Homo sapiens ANAPC2 (Anaphase-promoting complex subunit 2) (entries 1 to 168 of 336)

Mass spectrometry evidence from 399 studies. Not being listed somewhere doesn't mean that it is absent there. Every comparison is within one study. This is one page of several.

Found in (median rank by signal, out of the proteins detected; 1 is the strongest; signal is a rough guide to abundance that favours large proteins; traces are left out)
  prostate cancer organoids [rank 400 of 7100 (1 study)]
  intestine [rank 860 of 2600 (1 study)]
  umbilical vein endothelial cells [rank 1500 of 6500 (1 study)]
  iPSC-derived midbrain progenitor cells [rank 1800 of 6700 (1 study)]
  cultured cancer cells [rank 2100 of 8300 (1 study)]
  peripheral blood leukemia cells [rank 1800 of 5600 (3 studies, 1800 to 2100)]
  peripheral blood AML blasts [rank 1800 of 5500 (1 study)]
  OCI-Ly1 cells [rank 2200 of 7900 (1 study)]
  LP-1 cells [rank 2200 of 8100 (1 study)]
  liver sinusoidal endothelial cells [rank 2100 of 6800 (1 study)]
  OPM-2 cells [rank 2300 of 8100 (1 study)]
  TEX cells [rank 2100 of 6800 (1 study)]
  HL-60 cells [rank 2000 of 5700 (3 studies, 1700 to 3500)]
  CD4+ CAR-T cells [rank 1900 of 5100 (1 study)]
  HT-1080 cells [rank 2400 of 8500 (2 studies, 2200 to 2700)]
  hCMEC/D3 cells [rank 1500 of 3200 (1 study)]
  skeletal muscle fibers [rank 1500 of 3200 (1 study)]
  D283 Med cells [rank 2800 of 9600 (1 study)]
  prostate tumor orthograft (Homo sapiens with Mus musculus) [rank 1600 of 3100 (1 study)]
  glioma stem cells [rank 2400 of 7000 (3 studies, 2400 to 6100)]
  germinal vesicle oocytes [rank 2300 of 6000 (1 study)]
  2-cell embryo [rank 2300 of 6100 (1 study)]
  hESC-derived organoids [rank 2600 of 7200 (1 study)]
  NCI-H292 cells [rank 2400 of 6000 (1 study)]
  LS180 cells [rank 3400 of 11000 (1 study)]
  K029A cells [rank 2700 of 6600 (1 study)]
  1321N1 cells [rank 3500 of 11000 (1 study)]
  CHME3 cells [rank 2100 of 3800 (1 study)]
  KYSE-270 cells [rank 3100 of 8300 (1 study)]
  cervical squamous cell carcinoma cells [rank 2700 of 6300 (1 study)]
  VCaP cells [rank 2900 of 7100 (1 study)]
  OE33 cells [rank 2500 of 5500 (1 study)]
  MNT-1 cells [rank 2600 of 5800 (2 studies, 1600 to 3700)]
  RC-K8 cells [rank 3100 of 7800 (1 study)]
  293T cells [rank 3100 of 7600 (1 study)]
  HEK293T cells (Homo sapiens with Severe acute respiratory syndrome coronavirus 2) [rank 2600 of 5200 (1 study)]
  GAMG cells [rank 3100 of 7400 (1 study)]
  QBI-293 cells [rank 3000 of 7000 (1 study)]
  293T cells (Homo sapiens with Severe acute respiratory syndrome coronavirus 2) [rank 3100 of 7600 (1 study)]
  bone marrow mesenchymal stem cells [rank 2700 of 5500 (2 studies, 1500 to 3900)]
  SK-MEL-28 cells [rank 3800 of 11000 (1 study)]
  embryonic stem cells [rank 3100 of 7200 (5 studies, 2600 to 4000)]
  A549 cells (Homo sapiens with Influenza A virus) [rank 3400 of 8600 (3 studies, 2700 to 5400)]
  HEK293 Flp-In cells [rank 3400 of 8400 (1 study)]
  ARPE-19 cells [rank 3400 of 8300 (1 study)]
  H460 cells [rank 3000 of 6500 (1 study)]
  trophectoderm-like cells [rank 3500 of 8600 (1 study)]
  MDA-MB-231-LM2 cells [rank 2800 of 5600 (1 study)]
  SUM159PT cells [rank 3000 of 6400 (3 studies, 2800 to 4200)]
  HaCaT cells [rank 3600 of 9000 (2 studies, 3500 to 3700)]
  RKO cells [rank 3200 of 7000 (5 studies, 2300 to 3800)]
  MM6 cells [rank 2900 of 5900 (1 study)]
  LM3 cells [rank 2800 of 5300 (1 study)]
  THP-1 macrophages (Homo sapiens with Vaccinia virus) [rank 3300 of 7200 (1 study)]
  BxPC-3 cells [rank 2200 of 3400 (2 studies, 2200 to 2300)]
  DLD-1 cells [rank 3700 of 8900 (3 studies, 3600 to 4500)]
  Huh7 cells (Homo sapiens with Severe acute respiratory syndrome coronavirus 2) [rank 3400 of 7600 (1 study)]
  lymphoma cell lines [rank 3700 of 9100 (1 study)]
  U2OS cells [rank 3300 of 7400 (7 studies, 2900 to 4400)]
  Mast97 cells [rank 3600 of 8700 (1 study)]
  vertebra bone marrow [rank 2900 of 5400 (1 study)]
  pelvis bone marrow [rank 2900 of 5500 (1 study)]
  Kasumi-1 cells [rank 2800 of 5000 (2 studies, 2100 to 3500)]
  SNU-C5 cells (Homo sapiens with Escherichia coli) [rank 3800 of 9100 (1 study)]
  neural stem cells [rank 3600 of 8400 (2 studies, 3100 to 4100)]
  THP-1 cells [rank 3100 of 5900 (6 studies, 2300 to 3900)]
  Flp-In T-REx 293 cells [rank 3600 of 8300 (1 study)]
  KM12 cells [rank 3300 of 6700 (1 study)]
  hepatic stellate cells [rank 3200 of 6400 (1 study)]
  MDA-MB-468 cells [rank 3600 of 8200 (2 studies, 3600 to 3700)]
  OVCAR-8 cells [rank 3200 of 6300 (2 studies, 2700 to 3700)]
  A549 cells (Homo sapiens with Human adenovirus C serotype 5) [rank 3000 of 5600 (1 study)]
  MCF-7 cells [rank 3500 of 7300 (12 studies, middle half 3200 to 4300)]
  HEK293 cells [rank 3400 of 7100 (28 studies, middle half 2900 to 3800)]
  SNU-C5 cells [rank 3600 of 8000 (1 study)]
  A431 cells [rank 3700 of 8000 (2 studies, 3300 to 4000)]
  LS1034 cells [rank 3600 of 7900 (1 study)]
  KM12L4a cells [rank 3100 of 5600 (1 study)]
  Ramos cells [rank 3400 of 6700 (2 studies, 2900 to 3900)]
  HCT116 cells [rank 3400 of 6700 (15 studies, middle half 3200 to 3600)]
  K562 cells [rank 3400 of 6900 (17 studies, middle half 2700 to 3800)]
  HMC3 cells [rank 3800 of 8200 (1 study)]
  melanoma [rank 3600 of 7400 (2 studies, 2700 to 4400)]
  subcutaneous adipose tissue [rank 2600 of 3900 (1 study)]
  ML-2 cells [rank 3200 of 5800 (1 study)]
  brain microvascular endothelial cells [rank 2900 of 4900 (1 study)]
  LM2 cells [rank 3600 of 7400 (1 study)]
  143B cells [rank 2800 of 4500 (1 study)]
  BT-474 cells [rank 3200 of 5800 (4 studies, 2900 to 4100)]
  N/TERT-1 keratinocytes [rank 3500 of 6900 (1 study)]
  KBM-7 cells [rank 3600 of 7500 (1 study)]
  T cells [rank 3100 of 5400 (1 study)]
  THP-1 macrophages [rank 3400 of 6300 (2 studies, 3200 to 3600)]
  SD-1 cells [rank 3200 of 5700 (1 study)]
  OECM-1 cells [rank 3500 of 6700 (1 study)]
  LNCaP AI cells [rank 3500 of 6700 (1 study)]
  T24 cells [rank 3800 of 7700 (2 studies, 3500 to 4000)]
  HMy2.C1R cells [rank 3800 of 7700 (1 study)]
  MV4-11 cells [rank 3500 of 6700 (5 studies, 2900 to 4700)]
  SKOV3-IP1 cells [rank 3400 of 6300 (1 study)]
  synovial membrane [rank 3600 of 7000 (1 study)]
  MOLM-13 cells [rank 3800 of 7600 (2 studies)]
  IMR-90 cells [rank 3700 of 7500 (1 study)]
  A549 cells (Homo sapiens with Influenza B virus) [rank 3200 of 5300 (1 study)]
  HEK293T cells [rank 3700 of 7200 (19 studies, middle half 3100 to 4000)]
  CD4+ T cells [rank 3800 of 7700 (2 studies, 2400 to 5200)]
  induced pluripotent stem cells [rank 3900 of 7800 (11 studies, middle half 3700 to 4200)]
  22Rv1 cells [rank 3500 of 6300 (4 studies, 2900 to 4600)]
  Caco-2 cells (Homo sapiens with Severe acute respiratory syndrome coronavirus 2) [rank 3800 of 7400 (1 study)]
  T47D cells [rank 3300 of 5600 (3 studies, 3000 to 3600)]
  1BR3-hTERT cells [rank 3800 of 7400 (1 study)]
  A2780 cells [rank 3800 of 7600 (2 studies, 3700 to 4000)]
  giant cell tumor of bone cells [rank 3700 of 7000 (1 study)]
  Jurkat cells [rank 3600 of 6800 (11 studies, middle half 2800 to 4200)]
  SIG-M5 cells [rank 3400 of 5800 (1 study)]
  AC16 cells [rank 3500 of 6500 (2 studies, 3300 to 3800)]
  hepatocytes [rank 3200 of 5100 (1 study)]
  osteosarcoma cells [rank 3700 of 7100 (1 study)]
  BJ-5ta cells [rank 3600 of 6400 (1 study)]
  DU145 cells [rank 3500 of 6200 (2 studies, 3300 to 3700)]
  MAST109 cells [rank 4200 of 8700 (1 study)]
  head and neck squamous cell carcinoma tumor [rank 4300 of 9200 (1 study)]
  SH-SY5Y cells [rank 3900 of 7500 (11 studies, middle half 3600 to 4300)]
  A673 cells [rank 3600 of 6300 (1 study)]
  OCI-AML3 cells [rank 3500 of 6000 (1 study)]
  MDA-MB-231 cells [rank 3600 of 6300 (14 studies, middle half 3000 to 4100)]
  Caco-2 cells [rank 3700 of 6800 (3 studies, 3000 to 3800)]
  JeKo-1 cells [rank 3300 of 5500 (1 study)]
  Huh7 cells [rank 3900 of 7600 (7 studies, 2700 to 5100)]
  BT-549 cells [rank 3800 of 7000 (3 studies, 2800 to 4000)]
  NIH:OVCAR-3 cells [rank 3200 of 4900 (1 study)]
  BT-20 cells [rank 4100 of 8100 (1 study)]
  T-REx-293 cells [rank 3800 of 7100 (2 studies, 3300 to 4300)]
  IGROV1 cells [rank 3300 of 5200 (1 study)]
  JJN-3 cells [rank 4200 of 8400 (1 study)]
  kidney tubular epithelial cells [rank 4300 of 9200 (1 study)]
  Mono-Mac-6 cells [rank 3500 of 6000 (1 study)]
  GP2d cells [rank 3600 of 6200 (1 study)]
  bladder cancer cell lines [rank 3200 of 4900 (1 study)]
  MEL202 R625G-DEG cells [rank 4100 of 7900 (1 study)]
  osteoblasts [rank 3800 of 7100 (1 study)]
  MelJuSo cells [rank 3700 of 6700 (1 study)]
  placenta barrier model [rank 3800 of 7000 (1 study)]
  EOL-1 cells [rank 3500 of 5900 (1 study)]
  neural progenitor cells [rank 4000 of 7500 (2 studies, 3900 to 4000)]
  liver [rank 3100 of 4600 (1 study)]
  HEK293A cells [rank 3000 of 4400 (1 study)]
  valve interstitial cells [rank 4000 of 7600 (1 study)]
  Burkitt lymphoma tumor [rank 3200 of 4900 (1 study)]
  EA.hy926 cells [rank 4100 of 7900 (2 studies, 3900 to 4300)]
  fibroblasts [rank 3900 of 7200 (2 studies, 3400 to 4500)]
  PLB-985 cells [rank 3600 of 5900 (1 study)]
  OVCAR-3 cells [rank 4300 of 8700 (2 studies)]
  MM.1S cells [rank 3800 of 6900 (4 studies, 3200 to 4200)]
  cultured adipocytes [rank 3600 of 6000 (1 study)]
  gastric cancer cell lines [rank 4000 of 7500 (1 study)]
  induced neurons [rank 4100 of 7600 (3 studies, 3800 to 4700)]
  KCNR cells [rank 4300 of 8700 (1 study)]
  U-87 MG cells [rank 4100 of 7900 (2 studies, 3600 to 4600)]
  A-498 cells [rank 4000 of 7400 (1 study)]
  NT2-D1 cells [rank 3200 of 4800 (1 study)]
  SW620 cells [rank 4000 of 7200 (2 studies, 3600 to 4400)]
  KG-1 cells [rank 3600 of 6000 (1 study)]
  HCCLM3 cells [rank 3600 of 5800 (1 study)]
  A549 cells [rank 4000 of 7200 (17 studies, middle half 3300 to 4300)]
  NCI-H1975 cells [rank 4200 of 7900 (1 study)]
  SKM-1 cells [rank 3700 of 6000 (1 study)]
  PANC-1 cells [rank 4400 of 8500 (2 studies, 3500 to 5200)]